Homo sapiens Ubiquitin carboxyl-terminal hydrolase 11 (USP11) [P51784] (entries 1 to 217 of 653)

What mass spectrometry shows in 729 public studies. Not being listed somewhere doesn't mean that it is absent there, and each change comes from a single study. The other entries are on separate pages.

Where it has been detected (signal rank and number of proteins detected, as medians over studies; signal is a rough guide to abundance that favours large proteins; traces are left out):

• lens [no. 73 of 980 (1 study)]
• iPSC-derived neuronal cells [no. 600 of 7600 (1 study)]
• GSC456 glioblastoma stem cells [no. 610 of 7000 (1 study)]
• 1321N1 cells [no. 780 of 11000 (1 study)]
• MAST109 cells [no. 740 of 8700 (1 study)]
• NALM-6 cells [no. 770 of 8100 (1 study)]
• Burkitt lymphoma tumor [no. 640 of 4900 (1 study)]
• MEG-01 cells [no. 860 of 7400 (1 study)]
• cortical organoids [no. 700 of 4900 (4 studies, 580 to 1100)]
• Mast97 cells [no. 1100 of 8700 (1 study)]
• NCI-H660 cells [no. 1200 of 9500 (1 study)]
• testis [no. 970 of 5700 (1 study)]
• stem cell-derived cerebral organoids [no. 960 of 5600 (1 study)]
• iPS cells [no. 770 of 3400 (5 studies, 550 to 2300)]
• brain organoids (Homo sapiens with Oropouche virus) [no. 960 of 5200 (1 study)]
• cerebral organoids [no. 1100 of 6100 (7 studies, 600 to 1900)]
• iPSC-derived neural cells [no. 1300 of 8300 (1 study)]
• embryoid bodies [no. 1200 of 7200 (1 study)]
• D283 Med cells [no. 1500 of 9600 (1 study)]
• neural stem cells [no. 1400 of 8400 (2 studies, 1000 to 1800)]
• dentate gyrus [no. 1100 of 4900 (1 study)]
• retina [no. 1000 of 4100 (2 studies, 870 to 1200)]
• Jurkat cells [no. 1200 of 5600 (19 studies, middle half 910 to 1500)]
• iPSC-derived astrocytes (Homo sapiens with JC polyomavirus) [no. 1400 of 7600 (1 study)]
• HL-60 cells [no. 1300 of 5700 (3 studies, 1300 to 3400)]
• KBM-7 cells [no. 1500 of 7500 (1 study)]
• T-ALL cells [no. 1500 of 7500 (1 study)]
• COR-L24 cells [no. 1600 of 8500 (1 study)]
• iPSC-derived cortical neurons [no. 1300 of 5500 (2 studies, 1100 to 1500)]
• KARPAS-45 cells [no. 1000 of 3400 (1 study)]
• BE(2)-C cells [no. 1500 of 7400 (1 study)]
• OCI-Ly1 cells [no. 1600 of 7900 (1 study)]
• KCNR cells [no. 1600 of 8700 (1 study)]
• RS4;11 cells [no. 1300 of 5800 (1 study)]
• thymus [no. 970 of 3100 (1 study)]
• NT2-D1 cells [no. 1200 of 4800 (1 study)]
• hippocampal graft (Homo sapiens with Mus musculus) [no. 1500 of 7600 (1 study)]
• kidney cortex [no. 550 of 960 (1 study)]
• SW480 cells [no. 1500 of 6900 (7 studies, 1100 to 2600)]
• germinal vesicle oocytes [no. 1400 of 6000 (1 study)]
• JeKo-1 cells [no. 1400 of 5500 (1 study)]
• NB1 cells [no. 1700 of 8300 (2 studies, 1400 to 2000)]
• neurons [no. 1400 of 5800 (1 study)]
• neural progenitor cells [no. 1400 of 5700 (5 studies, 420 to 2400)]
• 2-cell embryo [no. 1500 of 6100 (1 study)]
• U2OS cells [no. 1500 of 5900 (16 studies, middle half 1200 to 2300)]
• double-positive cells [no. 1500 of 5800 (1 study)]
• pluripotent stem cell-derived neurons [no. 1200 of 4100 (1 study)]
• A375 cells [no. 1500 of 5900 (14 studies, middle half 940 to 2100)]
• ALL-SIL cells [no. 1100 of 3300 (1 study)]
• SaOS-2 cells [no. 1400 of 5400 (2 studies, 1400 to 1500)]
• A673 cells [no. 1500 of 5900 (2 studies, 1300 to 1800)]
• CHP-212 cells [no. 870 of 1900 (1 study)]
• colon cancer cells [no. 1600 of 6100 (1 study)]
• lymphoma cell lines [no. 1900 of 9100 (1 study)]
• embryonic stem cells [no. 1700 of 7200 (5 studies, 510 to 1800)]
• T2 cells [no. 1400 of 4700 (1 study)]
• hESC-derived organoids [no. 1700 of 7200 (1 study)]
• CaOV3 cells [no. 1400 of 5000 (1 study)]
• induced pluripotent stem cells [no. 1800 of 7500 (16 studies, middle half 1100 to 2200)]
• H9 embryonic stem cells [no. 1400 of 4600 (1 study)]
• T-REx-293 cells [no. 1700 of 7100 (2 studies, 1200 to 2300)]
• SH-SY5Y cells [no. 1800 of 7500 (13 studies, middle half 1300 to 2300)]
• RC-K8 cells [no. 1800 of 7800 (1 study)]
• mammary xenograft tumor (Homo sapiens with Mus musculus) [no. 1900 of 8100 (1 study)]
• ES-2 cells [no. 1500 of 4800 (1 study)]
• Hep3B2.1-7 cells [no. 1700 of 6600 (1 study)]
• HEK293 Flp-In cells [no. 2000 of 8400 (1 study)]
• iPSC-derived cardiomyocyte differentiation culture [no. 1400 of 4400 (1 study)]
• HCT116 cells [no. 1600 of 5300 (31 studies, middle half 1400 to 2000)]
• MO3.13 cells [no. 1100 of 2400 (2 studies, 740 to 1400)]
• HepAD38 cells [no. 1400 of 4400 (1 study)]
• A549 cells (Homo sapiens with Simian adenovirus Y25 with Severe acute respiratory syndrome coronavirus 2) [no. 1800 of 6400 (1 study)]
• Flp-In 293 cells [no. 1900 of 7700 (1 study)]
• LM2 cells [no. 1900 of 7400 (1 study)]
• iPSC-derived retinal pigment epithelium [no. 1900 of 7600 (1 study)]
• PSN1 cells [no. 2100 of 8900 (1 study)]
• ERα-CALUX cells [no. 1600 of 4700 (1 study)]
• OVSAHO cells [no. 1600 of 5000 (1 study)]
• hematopoietic stem cells [no. 1300 of 3500 (1 study)]
• HEK293 cells [no. 1800 of 6200 (42 studies, middle half 1500 to 2500)]
• SNU-423 cells [no. 1900 of 6600 (1 study)]
• A375R cells [no. 1800 of 5600 (1 study)]
• A2780 cells [no. 2000 of 7300 (3 studies, 2000 to 4000)]
• iPSC-derived dopaminergic neurons [no. 2200 of 8800 (1 study)]
• NCI-H838 cells [no. 1300 of 3100 (1 study)]
• iPSC-derived midbrain dopaminergic neurons [no. 1900 of 6800 (2 studies, 1800 to 2000)]
• MOLT-4 cells [no. 1800 of 5600 (2 studies, 1700 to 1800)]
• TIG-3 cells [no. 1900 of 6700 (1 study)]
• SET-2 cells [no. 1800 of 5900 (1 study)]
• SK-OV-3 cells [no. 1700 of 4900 (1 study)]
• granulosa cells [no. 1700 of 5200 (2 studies, 1400 to 2000)]
• HepG2 cells [no. 2000 of 6700 (17 studies, middle half 1500 to 2800)]
• IGROV1 cells [no. 1700 of 5200 (1 study)]
• BT-20 cells [no. 2200 of 8100 (1 study)]
• cervical squamous cell carcinoma cells [no. 1900 of 6300 (1 study)]
• UT-7 cells [no. 1800 of 5900 (1 study)]
• prefrontal cortex [no. 2200 of 8500 (1 study)]
• SEM cells [no. 2200 of 8100 (1 study)]
• stem cell-derived cardiomyocyte aggregates [no. 1500 of 4000 (1 study)]
• iPSC-derived neurons [no. 2000 of 6800 (6 studies, 1700 to 4000)]
• pancreatic stellate cells [no. 1600 of 4200 (1 study)]
• HMC3 cells [no. 2200 of 8100 (2 studies, 900 to 3500)]
• JHOC-5 cells [no. 2000 of 6900 (2 studies, 1700 to 2400)]
• NLF cells [no. 1500 of 3600 (1 study)]
• IMR-32 cells [no. 1400 of 3200 (1 study)]
• fibroblasts (Homo sapiens with Human betaherpesvirus 5) [no. 2100 of 6900 (1 study)]
• induced neurons [no. 1900 of 5900 (5 studies, 1600 to 2100)]
• iPSC-derived myoblasts [no. 1900 of 5700 (1 study)]
• MIA PaCa-2 cells [no. 1900 of 5600 (8 studies, middle half 1600 to 2300)]
• olfactory bulb [no. 1300 of 2700 (1 study)]
• OVCAR-8 cells [no. 2000 of 6300 (2 studies, 1900 to 2100)]
• glioblastoma cells [no. 2100 of 6800 (4 studies, 1500 to 2600)]
• temporal cortex [no. 1800 of 4800 (2 studies, 1500 to 2100)]
• KURAMOCHI cells [no. 1900 of 5100 (1 study)]
• P12-ICHIKAWA cells [no. 1500 of 3300 (1 study)]
• pancreatic cancer cells [no. 2200 of 7000 (2 studies, 1700 to 2700)]
• T24 cells [no. 2300 of 7700 (2 studies, 1900 to 2700)]
• NIH:OVCAR-3 cells [no. 1800 of 4900 (1 study)]
• SU-DIPGXIII cells [no. 1300 of 2600 (1 study)]
• NBL-S cells [no. 1700 of 3900 (1 study)]
• 2102Ep cells [no. 1500 of 3200 (1 study)]
• Flp-In T-REx 293 cells [no. 2400 of 8300 (1 study)]
• K029A cells [no. 2100 of 6300 (1 study)]
• HEK293T cells [no. 2100 of 6300 (28 studies, middle half 1600 to 2800)]
• retinal pigment epithelium [no. 2300 of 7100 (1 study)]
• SW620 cells [no. 2200 of 6800 (3 studies, 2200 to 2700)]
• HPB-ALL cells [no. 1500 of 3200 (1 study)]
• SUP-T1 cells [no. 1400 of 2700 (2 studies, 1300 to 1500)]
• OV81.2 cells [no. 2300 of 7200 (1 study)]
• stem cell-derived islets [no. 1900 of 4700 (1 study)]
• 1BR3-hTERT cells [no. 2300 of 7400 (1 study)]
• TT cells [no. 2500 of 8100 (1 study)]
• iPSC-derived cardiac cells [no. 2300 of 6800 (1 study)]
• HFFF-TERT fibroblasts (Homo sapiens with human cytomegalovirus) [no. 2100 of 5800 (1 study)]
• CHME3 cells [no. 1700 of 3800 (1 study)]
• trophectoderm-like cells [no. 2600 of 8600 (1 study)]
• Ewing sarcoma xenograft tumors (Homo sapiens with Mus musculus) [no. 2100 of 5600 (1 study)]
• iPSC-derived podocytes [no. 1600 of 3400 (1 study)]
• SK-MEL-28 cells [no. 2900 of 11000 (1 study)]
• MV4-11 cells [no. 2300 of 6700 (5 studies, 1700 to 4100)]
• MOLT-16 cells [no. 1600 of 3400 (1 study)]
• PNT1A cells [no. 2000 of 5300 (1 study)]
• HK-2 cells (Homo sapiens with Severe acute respiratory syndrome coronavirus 2) [no. 1900 of 4300 (1 study)]
• high-grade glioma [no. 1400 of 2300 (1 study)]
• midbrain organoids [no. 1900 of 4400 (2 studies, 1400 to 2400)]
• pancreatic duct-like organoids [no. 2000 of 5000 (2 studies, 1800 to 2300)]
• Ewing sarcoma cells [no. 2400 of 7300 (1 study)]
• chronic lymphocytic leukemia cells [no. 1800 of 3800 (3 studies, 1200 to 2000)]
• CD8+ CAR-T cells [no. 2300 of 6400 (1 study)]
• glioma stem cells [no. 2700 of 8500 (2 studies, 2000 to 3300)]
• telencephalic organoids [no. 2200 of 5900 (1 study)]
• MRC-5 cells (Homo sapiens with Simian adenovirus Y25 with Severe acute respiratory syndrome coronavirus 2) [no. 2200 of 5900 (1 study)]
• AC16 cells [no. 2300 of 6500 (2 studies, 1600 to 3000)]
• ChiPS4 cells [no. 1800 of 3900 (1 study)]
• HT-1080 cells [no. 2300 of 6200 (4 studies, 1900 to 2600)]
• HEL cells [no. 2200 of 5500 (1 study)]
• NCH82 cells [no. 1500 of 2600 (1 study)]
• LS1034 cells [no. 2600 of 7900 (1 study)]
• BT-549 cells [no. 2500 of 7000 (3 studies, 2000 to 2500)]
• MCF7-TR cells [no. 1700 of 3100 (1 study)]
• BT-474 cells [no. 2300 of 6100 (3 studies, 2000 to 2500)]
• cancer-associated fibroblasts [no. 2400 of 6700 (2 studies, 1500 to 3400)]
• GAMG cells [no. 2500 of 7000 (2 studies, 2400 to 2600)]
• DKFZ-BT66 cells [no. 2300 of 5700 (1 study)]
• iPSC-derived cardiomyocytes [no. 2400 of 6200 (5 studies, 1000 to 3900)]
• Hs 578T cells [no. 2200 of 5500 (1 study)]
• LX-2 cells [no. 2600 of 7300 (2 studies, 1700 to 3400)]
• MOLM-13 cells [no. 2300 of 5800 (3 studies, 2000 to 2400)]
• giant cell tumor of bone cells [no. 2600 of 7000 (1 study)]
• HUVEC-CS cells [no. 2400 of 5900 (1 study)]
• TEX cells [no. 2500 of 6800 (1 study)]
• KYSE-270 cells [no. 2800 of 8300 (1 study)]
• medulloblastoma [no. 2700 of 7700 (2 studies, 2200 to 3200)]
• EA.hy926 cells [no. 2700 of 7900 (2 studies, 2700 to 2800)]
• LNCaP cells [no. 2500 of 6300 (3 studies, 1000 to 6100)]
• SK-MEL-2 cells [no. 2500 of 6600 (1 study)]
• cancer cell lines [no. 2600 of 6900 (2 studies, 1400 to 3800)]
• middle temporal gyrus [no. 1800 of 3200 (1 study)]
• CCRF-CEM cells [no. 1900 of 3600 (1 study)]
• choroid plexus organoids [no. 2500 of 6300 (1 study)]
• MRC-5 cells [no. 2400 of 5900 (1 study)]
• LN-229 cells [no. 1700 of 2900 (1 study)]
• ME-1 cells [no. 2400 of 5800 (1 study)]
• H1299 cells [no. 2700 of 7300 (3 studies, 2500 to 2800)]
• SK-MEL-147 cells [no. 2800 of 8000 (1 study)]
• CA1 region of hippocampus [no. 2300 of 5300 (1 study)]
• DAOY cells [no. 2400 of 5900 (2 studies, 1600 to 3300)]
• iPSC-derived midbrain progenitor cells [no. 2600 of 6700 (1 study)]
• KM12L4a cells [no. 2400 of 5600 (1 study)]
• blood [no. 1900 of 3400 (1 study)]
• A549 cells (Homo sapiens with Influenza A virus) [no. 2900 of 8600 (3 studies, 2800 to 3800)]
• substantia nigra [no. 2300 of 5200 (1 study)]
• HEK293A cells [no. 2100 of 4400 (1 study)]
• HFFF-TERT fibroblasts [no. 2700 of 6900 (2 studies, 2500 to 2800)]
• NB4 cells [no. 2300 of 4900 (2 studies, 2000 to 2500)]
• white matter [no. 2200 of 4700 (2 studies, 1500 to 2900)]
• KG-1 cells [no. 2500 of 6000 (1 study)]
• naive pluripotent stem cells [no. 2100 of 4300 (1 study)]
• K562 cells [no. 2600 of 6100 (21 studies, middle half 1900 to 3100)]
• THP-1 macrophages (Homo sapiens with Vaccinia virus) [no. 2800 of 7200 (1 study)]
• Huh7 cells [no. 2800 of 7400 (9 studies, middle half 2100 to 3800)]
• SCaBER cells [no. 2400 of 5400 (1 study)]
• urothelial tumoroids [no. 2000 of 3800 (1 study)]
• mammary epithelial and breast cancer cell lines [no. 2200 of 4300 (1 study)]
• teratoma [no. 1900 of 3400 (1 study)]
• WaGa cells (Homo sapiens with Merkel cell polyomavirus) [no. 2100 of 4200 (1 study)]
• Ramos cells [no. 2200 of 4500 (5 studies, 1500 to 2900)]
• MM6 cells [no. 2500 of 5900 (1 study)]
• OCI cells [no. 1800 of 2900 (1 study)]
• PEER cells [no. 1900 of 3400 (1 study)]
• HAP1 cells [no. 2800 of 7100 (11 studies, middle half 2500 to 3800)]
• A549 cells [no. 2700 of 6700 (20 studies, middle half 2300 to 2900)]
• fibroblasts (Homo sapiens with Murine respirovirus) [no. 2900 of 7300 (1 study)]
• HFFF-TERT fibroblasts (Homo sapiens with Vaccinia virus) [no. 2800 of 6900 (2 studies, 2700 to 2900)]
• brainstem organoids [no. 1800 of 3000 (1 study)]
• colorectal cancer organoids [no. 2700 of 6200 (3 studies, 1700 to 3500)]